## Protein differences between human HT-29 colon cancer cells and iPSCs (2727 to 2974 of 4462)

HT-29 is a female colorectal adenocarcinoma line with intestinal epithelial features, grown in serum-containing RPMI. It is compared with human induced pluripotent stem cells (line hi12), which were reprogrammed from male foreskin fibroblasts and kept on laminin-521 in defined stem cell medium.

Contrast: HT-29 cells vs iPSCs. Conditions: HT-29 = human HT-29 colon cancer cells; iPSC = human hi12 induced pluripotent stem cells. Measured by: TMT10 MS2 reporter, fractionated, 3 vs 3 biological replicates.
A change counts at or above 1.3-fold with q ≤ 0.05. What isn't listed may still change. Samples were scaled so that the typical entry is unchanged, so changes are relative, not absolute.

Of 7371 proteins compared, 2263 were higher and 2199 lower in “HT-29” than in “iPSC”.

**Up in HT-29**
gene	protein name	factor	replicates agreeing	q
SH3GLB1	Endophilin-B1	1.7-fold	3/3	6e-07
CENPC	Centromere protein C	1.7-fold	3/3	0.0001
GOLGB1	Golgin subfamily B member 1	1.7-fold	3/3	5e-08
URGCP	Up-regulator of cell proliferation	1.7-fold	3/3	1e-06
CPSF7	Cleavage and polyadenylation specificity factor subunit 7	1.7-fold	3/3	1e-07
MRPL46	Large ribosomal subunit protein mL46	1.7-fold	3/3	3e-07
TMEM87A	Transmembrane protein 87A	1.7-fold	3/3	2e-07
RCC1	Regulator of chromosome condensation	1.7-fold	3/3	5e-06
ENOSF1	Mitochondrial enolase superfamily member 1	1.7-fold	3/3	0.0004
ADD3	Gamma-adducin	1.7-fold	3/3	8e-08
SKIC8	Superkiller complex protein 8	1.7-fold	3/3	2e-06
GDI1	Rab GDP dissociation inhibitor alpha	1.7-fold	3/3	1e-06
PSMG4	Proteasome assembly chaperone 4	1.7-fold	3/3	6e-06
SLC38A10	Solute carrier family 38 member 10	1.7-fold	3/3	9e-08
RUSC1	AP-4 complex accessory subunit RUSC1	1.7-fold	3/3	0.002
IKBKG	NF-kappa-B essential modulator	1.7-fold	3/3	5e-07
CTNNA1	Catenin alpha-1	1.7-fold	3/3	2e-08
MOB2	MOB kinase activator 2	1.7-fold	3/3	7e-06
NCOA4	Nuclear receptor coactivator 4	1.7-fold	3/3	0.0002
TMX3	Protein disulfide-isomerase TMX3	1.7-fold	3/3	1e-06
MEPCE	7SK snRNA methylphosphate capping enzyme	1.7-fold	3/3	6e-07
TACC1	Transforming acidic coiled-coil-containing protein 1	1.7-fold	3/3	2e-06
UAP1	UDP-N-acetylhexosamine pyrophosphorylase	1.7-fold	3/3	5e-06
SKIC2	Superkiller complex protein 2	1.7-fold	3/3	8e-08
M0QYT0	RRM domain-containing protein	1.7-fold	3/3	3e-06
PTS	6-pyruvoyl tetrahydrobiopterin synthase	1.7-fold	3/3	6e-06
P4HA2	Prolyl 4-hydroxylase subunit alpha-2	1.7-fold	3/3	3e-06
IDE	Insulin-degrading enzyme	1.7-fold	3/3	2e-08
CHPF2	Chondroitin sulfate glucuronyltransferase	1.7-fold	3/3	6e-05
EHD1	EH domain-containing protein 1	1.7-fold	3/3	7e-08
RAC1	Ras-related C3 botulinum toxin substrate 1	1.7-fold	3/3	1e-07
SEMA4B	Semaphorin-4B	1.7-fold	3/3	1e-06
TAF6L	TAF6-like RNA polymerase II p300/CBP-associated factor-associated factor 65 kDa subunit 6L	1.7-fold	3/3	1e-06
VEZF1	Vascular endothelial zinc finger 1	1.7-fold	3/3	0.002
TOMM40	Mitochondrial import receptor subunit TOM40 homolog	1.7-fold	3/3	4e-08
COX5A	Cytochrome c oxidase subunit 5A, mitochondrial	1.7-fold	3/3	0.0001
SEC16A	Protein transport protein Sec16A	1.7-fold	3/3	5e-08
VASP	Vasodilator-stimulated phosphoprotein	1.7-fold	3/3	2e-08
ATP5IF1	ATPase inhibitor, mitochondrial	1.7-fold	3/3	1e-07
ZNF592	Zinc finger protein 592	1.7-fold	3/3	9e-07
RING1	E3 ubiquitin-protein ligase RING1	1.7-fold	3/3	3e-05
ATP13A3	Polyamine-transporting ATPase 13A3	1.7-fold	3/3	5e-05
SCYL1	N-terminal kinase-like protein	1.7-fold	3/3	4e-08
POLE4	DNA polymerase epsilon subunit 4	1.7-fold	3/3	0.0003
CCDC9	Coiled-coil domain-containing protein 9	1.7-fold	3/3	1e-06
ZNF207	BUB3-interacting and GLEBS motif-containing protein ZNF207	1.7-fold	3/3	5e-06
ARMC10	Armadillo repeat-containing protein 10	1.7-fold	3/3	2e-06
RASA1	Ras GTPase-activating protein 1	1.7-fold	3/3	6e-07
PKP2	Plakophilin-2	1.7-fold	3/3	4e-08
GLT8D1	Glycosyltransferase 8 domain-containing protein 1	1.7-fold	3/3	0.0002
DCTN2	Dynactin subunit 2	1.7-fold	3/3	9e-08
GGNBP2	Gametogenetin-binding protein 2	1.7-fold	3/3	2e-05
NOL8	Nucleolar protein 8	1.7-fold	3/3	2e-07
SECISBP2L	Selenocysteine insertion sequence-binding protein 2-like	1.7-fold	3/3	6e-06
CHCHD6	MICOS complex subunit MIC25	1.7-fold	3/3	0.004
ARHGEF5	Rho guanine nucleotide exchange factor 5	1.7-fold	3/3	4e-07
SEC22B	Vesicle-trafficking protein SEC22b	1.7-fold	3/3	4e-06
SLC1A5	Neutral amino acid transporter B(0)	1.7-fold	3/3	3e-08
PRKCD	Protein kinase C delta type	1.7-fold	3/3	6e-08
SLC27A4	Long-chain fatty acid transport protein 4	1.7-fold	3/3	4e-06
SNAPC5	snRNA-activating protein complex subunit 5	1.7-fold	3/3	0.0008
UBXN1	UBX domain-containing protein 1	1.7-fold	3/3	9e-07
RPS6KA1	Ribosomal protein S6 kinase alpha-1	1.7-fold	3/3	5e-08
BZW2	eIF5-mimic protein 1	1.6-fold	3/3	1e-06
PA2G4	Proliferation-associated protein 2G4	1.6-fold	3/3	3e-07
PITHD1	PITH domain-containing protein 1	1.6-fold	3/3	2e-07
DVL1P1/DVL1	Putative segment polarity protein dishevelled homolog DVL1P1	1.6-fold	3/3	0.003
KIF1B	Kinesin-like protein KIF1B	1.6-fold	3/3	8e-08
AJUBA	LIM domain-containing protein ajuba	1.6-fold	3/3	0.0003
CEP43	Centrosomal protein 43	1.6-fold	3/3	3e-06
WDR83	WD repeat domain-containing protein 83	1.6-fold	3/3	0.0001
BLOC1S1	Biogenesis of lysosome-related organelles complex 1 subunit 1	1.6-fold	3/3	6e-05
UBR1	E3 ubiquitin-protein ligase UBR1	1.6-fold	3/3	3e-07
ALDH18A1	Delta-1-pyrroline-5-carboxylate synthase	1.6-fold	3/3	6e-08
THAP12	52 kDa repressor of the inhibitor of the protein kinase	1.6-fold	3/3	9e-07
OPA1	Dynamin-like GTPase OPA1, mitochondrial	1.6-fold	3/3	4e-08
CAPN7	Calpain-7	1.6-fold	3/3	6e-06
ANKRD52	Serine/threonine-protein phosphatase 6 regulatory ankyrin repeat subunit C	1.6-fold	3/3	0.0001
NAMPT	Nicotinamide phosphoribosyltransferase	1.6-fold	3/3	7e-08
UBE2B	Ubiquitin-conjugating enzyme E2 B	1.6-fold	3/3	0.0005
PDXK	Pyridoxal kinase	1.6-fold	3/3	1e-05
NSMCE3	Non-structural maintenance of chromosomes element 3 homolog	1.6-fold	3/3	8e-07
NUDC	Nuclear migration protein nudC	1.6-fold	3/3	9e-08
MTMR14	Phosphatidylinositol-3,5-bisphosphate 3-phosphatase MTMR14	1.6-fold	3/3	0.01
DCAF10	DDB1- and CUL4-associated factor 10	1.6-fold	3/3	0.0009
TRAPPC6A	Trafficking protein particle complex subunit 6A	1.6-fold	3/3	0.002
H2AC18/H2AC20	Histone H2A type 2-A	1.6-fold	3/3	0.0007
HAGH	Hydroxyacylglutathione hydrolase, mitochondrial	1.6-fold	3/3	0.0002
TMEM38B	Trimeric intracellular cation channel type B	1.6-fold	3/3	0.0002
NECAP2	Adaptin ear-binding coat-associated protein 2	1.6-fold	3/3	3e-07
CLPP	ATP-dependent Clp protease proteolytic subunit, mitochondrial	1.6-fold	3/3	8e-05
HEXB	Beta-hexosaminidase subunit beta	1.6-fold	3/3	6e-08
GATAD2B	Transcriptional repressor p66-beta	1.6-fold	3/3	3e-07
FAM114A1	Protein NOXP20	1.6-fold	3/3	2e-05
WASHC2A	WASH complex subunit 2A	1.6-fold	3/3	3e-05
ANKRD11	Ankyrin repeat domain-containing protein 11	1.6-fold	3/3	3e-06
CEP83	Centrosomal protein of 83 kDa	1.6-fold	3/3	8e-06
PTPRF	Receptor-type tyrosine-protein phosphatase F	1.6-fold	3/3	7e-06
EEF1AKMT1	EEF1A lysine methyltransferase 1	1.6-fold	3/3	0.0008
XRCC4	DNA repair protein XRCC4	1.6-fold	3/3	4e-07
ASXL1	Polycomb group protein ASXL1	1.6-fold	3/3	0.0003
UBA1	Ubiquitin-like modifier-activating enzyme 1	1.6-fold	3/3	6e-08
C1orf174	UPF0688 protein C1orf174	1.6-fold	3/3	6e-05
PEX14	Peroxisomal membrane protein PEX14	1.6-fold	3/3	1e-06
ILKAP	Integrin-linked kinase-associated serine/threonine phosphatase 2C	1.6-fold	3/3	9e-07
PPP5C	Serine/threonine-protein phosphatase 5	1.6-fold	3/3	6e-07
UBE2V2	Ubiquitin-conjugating enzyme E2 variant 2	1.6-fold	3/3	5e-06
KIFAP3	Kinesin-associated protein 3	1.6-fold	3/3	0.0004
PPP1R9B	Neurabin-2	1.6-fold	3/3	2e-06
FUCA2	Plasma alpha-L-fucosidase	1.6-fold	3/3	4e-06
SLC25A33/SLC25A36	Solute carrier family 25 member 33	1.6-fold	3/3	0.002
WDR11	WD repeat-containing protein 11	1.6-fold	3/3	1e-05
IFT22	Intraflagellar transport protein 22 homolog	1.6-fold	3/3	0.03
ARHGAP5	Rho GTPase-activating protein 5	1.6-fold	3/3	1e-07
COQ6	Coenzyme Q6, monooxygenase	1.6-fold	3/3	0.003
CBX3	Chromobox protein homolog 3	1.6-fold	3/3	1e-06
YWHAZ	14-3-3 protein zeta/delta	1.6-fold	3/3	3e-07
ARPC2	Actin-related protein 2/3 complex subunit 2	1.6-fold	3/3	2e-07
IGBP1	Immunoglobulin-binding protein 1	1.6-fold	3/3	2e-07
CDAN1	Codanin-1	1.6-fold	3/3	9e-05
MCRIP2	MAPK regulated corepressor interacting protein 2	1.6-fold	3/3	0.001
MRPL50	Large ribosomal subunit protein mL50	1.6-fold	3/3	2e-06
SEPTIN9	Septin-9	1.6-fold	3/3	8e-08
TMEM30A	Cell cycle control protein 50A	1.6-fold	3/3	3e-05

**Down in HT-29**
gene name	name	factor	replicates agreeing	q
TIPIN	TIMELESS-interacting protein	1.7-fold	3/3	0.0001
DYM	Dymeclin	1.7-fold	3/3	1e-05
SCLY	Selenocysteine lyase	1.7-fold	3/3	0.0001
LSM6	U6 snRNA-associated Sm-like protein LSm6	1.7-fold	3/3	7e-06
RCHY1	RING finger and CHY zinc finger domain-containing protein 1	1.7-fold	3/3	0.0002
SEL1L	Protein sel-1 homolog 1	1.7-fold	3/3	2e-05
ZNF770	Zinc finger protein 770	1.7-fold	3/3	4e-06
FECH	Ferrochelatase, mitochondrial	1.7-fold	3/3	1e-05
LLGL1	Lethal(2) giant larvae protein homolog 1	1.7-fold	3/3	1e-06
TRPC4AP	Short transient receptor potential channel 4-associated protein	1.7-fold	3/3	4e-05
POLR3H	DNA-directed RNA polymerase III subunit RPC8	1.7-fold	3/3	0.0007
PRPSAP2	Phosphoribosyl pyrophosphate synthase-associated protein 2	1.7-fold	3/3	2e-07
FAM193A	Protein FAM193A	1.7-fold	3/3	2e-05
BTAF1	TATA-binding protein-associated factor 172	1.7-fold	3/3	5e-07
DCAF13	DDB1- and CUL4-associated factor 13	1.7-fold	3/3	9e-07
CEBPZ	CCAAT/enhancer-binding protein zeta	1.7-fold	3/3	9e-06
PWWP2A	PWWP domain-containing protein 2A	1.7-fold	3/3	4e-07
PANK3	Pantothenate kinase 3	1.7-fold	3/3	0.005
CHAF1B	Chromatin assembly factor 1 subunit B	1.7-fold	3/3	9e-08
LPP	Lipoma-preferred partner	1.7-fold	3/3	2e-05
FASN	Fatty acid synthase	1.7-fold	3/3	4e-08
MDH1	Malate dehydrogenase, cytoplasmic	1.6-fold	3/3	2e-07
GNA13	Guanine nucleotide-binding protein subunit alpha-13	1.6-fold	3/3	5e-06
PTPN13	Tyrosine-protein phosphatase non-receptor type 13	1.6-fold	3/3	2e-06
POLR2H	DNA-directed RNA polymerases I, II, and III subunit RPABC3	1.6-fold	3/3	8e-05
AP4S1	AP-4 complex subunit sigma-1	1.6-fold	3/3	2e-05
PGRMC1	Membrane-associated progesterone receptor component 1	1.6-fold	3/3	6e-07
GRHPR	Glyoxylate reductase/hydroxypyruvate reductase	1.6-fold	3/3	6e-07
ATG2B	Autophagy-related protein 2 homolog B	1.6-fold	3/3	4e-05
FASTKD1	FAST kinase domain-containing protein 1, mitochondrial	1.6-fold	3/3	0.0002
GEMIN4	Gem-associated protein 4	1.6-fold	3/3	2e-07
ADD1	Alpha-adducin	1.6-fold	3/3	7e-08
PUDP	Pseudouridine-5'-phosphatase	1.6-fold	3/3	0.003
AGPAT5	1-acyl-sn-glycerol-3-phosphate acyltransferase epsilon	1.6-fold	3/3	4e-07
TPM4	Tropomyosin alpha-4 chain	1.6-fold	3/3	1e-06
SLC20A2	Sodium-dependent phosphate transporter 2	1.6-fold	3/3	0.0003
DAD1	Dolichyl-diphosphooligosaccharide--protein glycosyltransferase subunit DAD1	1.6-fold	3/3	5e-05
ACBD7	Acyl-CoA-binding domain-containing protein 7	1.6-fold	3/3	0.0003
PPP1R18	Phostensin	1.6-fold	3/3	1e-06
KIF15	Kinesin-like protein KIF15	1.6-fold	3/3	3e-08
HEATR1	HEAT repeat-containing protein 1	1.6-fold	3/3	9e-07
TMEM11	Transmembrane protein 11, mitochondrial	1.6-fold	3/3	5e-05
LRIG1	Leucine-rich repeats and immunoglobulin-like domains protein 1	1.6-fold	3/3	0.008
ERICH1	Glutamate-rich protein 1	1.6-fold	3/3	0.004
WASF1	Actin-binding protein WASF1	1.6-fold	3/3	7e-05
NUCB2	Nucleobindin-2	1.6-fold	3/3	7e-05
GINS4	DNA replication complex GINS protein SLD5	1.6-fold	3/3	1e-06
RANBP6	Ran-binding protein 6	1.6-fold	3/3	0.0003
ACOT7	Cytosolic acyl coenzyme A thioester hydrolase	1.6-fold	3/3	1e-05
PARP2	Poly [ADP-ribose] polymerase 2	1.6-fold	3/3	3e-07
KANSL1	KAT8 regulatory NSL complex subunit 1	1.6-fold	3/3	0.0007
ARMC9	LisH domain-containing protein ARMC9	1.6-fold	3/3	0.0008
BABAM1	BRISC and BRCA1-A complex member 1	1.6-fold	3/3	4e-06
VARS2	Valine--tRNA ligase, mitochondrial	1.6-fold	3/3	4e-05
SLC20A1	Sodium-dependent phosphate transporter 1	1.6-fold	3/3	6e-06
IMPACT	Protein IMPACT	1.6-fold	3/3	0.003
GGA3	ADP-ribosylation factor-binding protein GGA3	1.6-fold	3/3	2e-05
PCK2	Phosphoenolpyruvate carboxykinase [GTP], mitochondrial	1.6-fold	3/3	9e-08
PCGF6	Polycomb group RING finger protein 6	1.6-fold	3/3	0.001
MAU2	MAU2 chromatid cohesion factor homolog	1.6-fold	3/3	3e-05
CBFA2T2	Protein CBFA2T2	1.6-fold	3/3	5e-05
MMS19	MMS19 nucleotide excision repair protein homolog	1.6-fold	3/3	0.0003
USP22	Ubiquitin carboxyl-terminal hydrolase 22	1.6-fold	3/3	5e-06
APTX	Aprataxin	1.6-fold	3/3	0.005
MORC2	ATPase MORC2	1.6-fold	3/3	3e-06
NBEA	Neurobeachin	1.6-fold	3/3	0.0008
ATP13A1	Endoplasmic reticulum transmembrane helix translocase	1.6-fold	3/3	3e-07
FANCA	Fanconi anemia group A protein	1.6-fold	3/3	0.002
TCF7L2	Transcription factor 7-like 2	1.6-fold	3/3	2e-06
QRICH1	Transcriptional regulator QRICH1	1.6-fold	3/3	5e-06
ZNF507	Zinc finger protein 507	1.6-fold	3/3	0.0004
IGF2BP3	Insulin-like growth factor 2 mRNA-binding protein 3	1.6-fold	3/3	2e-07
CD276	CD276 antigen	1.6-fold	3/3	1e-05
ENO2	Gamma-enolase	1.6-fold	3/3	6e-06
KLHL12	Kelch-like protein 12	1.6-fold	3/3	2e-05
TRAF3IP1	TRAF3-interacting protein 1	1.6-fold	3/3	2e-05
COQ8A	Atypical kinase COQ8A, mitochondrial	1.6-fold	3/3	6e-05
PDCD11	Protein RRP5 homolog	1.6-fold	3/3	3e-07
NAA25	N-alpha-acetyltransferase 25, NatB auxiliary subunit	1.6-fold	3/3	2e-06
FKRP	Ribitol 5-phosphate transferase FKRP	1.6-fold	3/3	0.0004
TLCD3A	TLC domain-containing protein 3A	1.6-fold	3/3	0.0003
WDR24	GATOR2 complex protein WDR24	1.6-fold	3/3	0.0002
DOP1A	Protein DOP1A	1.6-fold	3/3	0.005
TMEM33	Transmembrane protein 33	1.6-fold	3/3	0.02
CADM1	Cell adhesion molecule 1	1.6-fold	3/3	0.002
RBMXL1	RNA binding motif protein, X-linked-like-1	1.6-fold	3/3	5e-06
YWHAH	14-3-3 protein eta	1.6-fold	3/3	2e-07
BCAS3	BCAS3 microtubule associated cell migration factor	1.6-fold	3/3	0.001
SPG7	Mitochondrial inner membrane m-AAA protease component paraplegin	1.6-fold	3/3	2e-07
MED18	Mediator of RNA polymerase II transcription subunit 18	1.6-fold	3/3	0.0002
TLE1	Transducin-like enhancer protein 1	1.6-fold	3/3	1e-07
NDOR1	NADPH-dependent diflavin oxidoreductase 1	1.6-fold	3/3	0.0004
MFN2	Mitofusin-2	1.6-fold	3/3	6e-07
SP4	Transcription factor Sp4	1.6-fold	3/3	7e-06
SMARCC1	SWI/SNF complex subunit SMARCC1	1.6-fold	3/3	4e-08
PSMD3	26S proteasome non-ATPase regulatory subunit 3	1.6-fold	3/3	9e-07
TOPORS	E3 ubiquitin-protein ligase Topors	1.6-fold	3/3	0.0002
KDM6A	Lysine-specific demethylase 6A	1.6-fold	3/3	0.0002
GOLGA5	Golgin subfamily A member 5	1.6-fold	3/3	4e-08
SKP1	S-phase kinase-associated protein 1	1.6-fold	3/3	3e-06
SH3BP4	SH3 domain-binding protein 4	1.6-fold	3/3	2e-05
ALKBH7	Alpha-ketoglutarate-dependent dioxygenase alkB homolog 7, mitochondrial	1.6-fold	3/3	0.01
TMEM256	Transmembrane protein 256	1.6-fold	3/3	0.04
INTS7	Integrator complex subunit 7	1.6-fold	3/3	8e-05
RSAD1	Radical S-adenosyl methionine domain-containing protein 1, mitochondrial	1.6-fold	3/3	0.0003
SHPK	Sedoheptulokinase	1.6-fold	3/3	9e-06
SMARCB1	SWI/SNF-related matrix-associated actin-dependent regulator of chromatin subfamily B member 1	1.6-fold	3/3	4e-07
MAPKAPK3	MAP kinase-activated protein kinase 3	1.6-fold	3/3	5e-05
MCU	Calcium uniporter protein, mitochondrial	1.6-fold	3/3	7e-06
POLR3E	DNA-directed RNA polymerase III subunit RPC5	1.6-fold	3/3	2e-05
ASCC1	Activating signal cointegrator 1 complex subunit 1	1.6-fold	3/3	0.0001
BCR	Breakpoint cluster region protein	1.6-fold	3/3	2e-07
CCNB2	G2/mitotic-specific cyclin-B2	1.6-fold	3/3	3e-05
AP1G2	AP-1 complex subunit gamma-like 2	1.6-fold	3/3	3e-06
MGA	MAX gene-associated protein	1.6-fold	3/3	2e-06
SH3BGRL	Adapter SH3BGRL	1.6-fold	3/3	9e-07
HECTD1	E3 ubiquitin-protein ligase HECTD1	1.6-fold	3/3	4e-08
STC2	Stanniocalcin-2	1.6-fold	3/3	0.03
SFT2D3	Vesicle transport protein SFT2C	1.6-fold	3/3	0.009
AGGF1	Angiogenic factor with G patch and FHA domains 1	1.6-fold	3/3	0.0002
ADO	2-aminoethanethiol dioxygenase	1.6-fold	3/3	4e-05
MCM2	DNA replication licensing factor MCM2	1.6-fold	3/3	1e-07
SNX27	Sorting nexin-27	1.6-fold	3/3	5e-05
NTPCR	Cancer-related nucleoside-triphosphatase	1.6-fold	3/3	0.0001